**tle3a, Transducin-like enhancer protein 3-A isoform 2 in Danio rerio**

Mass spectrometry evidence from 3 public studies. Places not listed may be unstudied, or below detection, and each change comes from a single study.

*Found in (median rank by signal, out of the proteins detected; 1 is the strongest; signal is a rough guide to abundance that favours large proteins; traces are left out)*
retina	#840 of 1300 (1 study)
larval trunk	#2200 of 5700 (1 study)
PAC2 cells	#4100 of 6400 (1 study)